Title: Serum metabolites after a 16 h fast versus the fed state in SIRT1-overexpressing male mice

SIRT1 is an NAD+-dependent deacetylase that helps coordinate the liver's response to fasting, including gluconeogenesis and fatty acid oxidation. Serum was sampled from 15-month-old male mice carrying a SIRT1 transgene, both after a 16 h fast and in the fed state.

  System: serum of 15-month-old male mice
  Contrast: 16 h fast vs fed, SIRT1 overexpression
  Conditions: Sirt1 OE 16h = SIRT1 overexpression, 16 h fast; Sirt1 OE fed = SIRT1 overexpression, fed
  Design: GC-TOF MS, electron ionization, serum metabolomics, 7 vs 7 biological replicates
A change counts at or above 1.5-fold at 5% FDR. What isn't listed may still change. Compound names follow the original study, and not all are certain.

Of 129 compounds tested, 15 were higher and 23 lower in “Sirt1 OE 16h” than in “Sirt1 OE fed”.

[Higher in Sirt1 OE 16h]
Compound	Fold	Consistent replicates
3-Hydroxybutyric acid	7-fold	7/7
p-Tolyl glucuronide	6.9-fold	7/7
N-Acetylglycine	4.6-fold	7/7
Mannose	3.7-fold	7/7
Palmitoleic acid	2.6-fold	6/7
MG 18:0	2.2-fold	7/7
Oleic acid	2.2-fold	7/7
Oxalic acid	2-fold	7/7
Allantoic acid	1.7-fold	7/7
Arachidonic acid	1.7-fold	7/7
Gondoic acid	1.7-fold	7/7
Linoleic acid	1.7-fold	7/7
Fucose	1.7-fold	7/7
Uric acid	1.7-fold	7/7
2,3-Dihydroxybutanoic acid	1.7-fold	7/7

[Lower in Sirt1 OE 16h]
Compound	Fold	Consistent replicates
Pinitol	14-fold	7/7
Glycerol 3-galactoside	8.7-fold	7/7
Hydrocinnamic acid	6.7-fold	7/7
Gluconic acid	4.4-fold	7/7
Hippuric acid	3.4-fold	7/7
Proline	3.3-fold	7/7
Tyrosine	2.2-fold	7/7
Sucrose	2.2-fold	7/7
Cysteine	2-fold	7/7
MG 18:1	2-fold	7/7
Mannitol	1.9-fold	6/7
Lyxitol	1.9-fold	7/7
Valine	1.9-fold	7/7
Ornithine	1.8-fold	7/7
Aspartic acid	1.8-fold	7/7
Lysine	1.7-fold	7/7
Phenylalanine	1.7-fold	7/7
Histidine	1.6-fold	7/7
Alanine	1.6-fold	7/7
Methionine	1.6-fold	7/7
Arabitol	1.6-fold	7/7
Indole-3-lactic acid	1.6-fold	7/7
myo-Inositol	1.5-fold	7/7

In these transgenic mice, 3-hydroxybutyrate, N-acetylglycine and mannose increase together with free fatty acids. Many amino acids fall, among them proline, valine, alanine, tyrosine and phenylalanine, as do dietary plant compounds such as pinitol and glycerol 3-galactoside.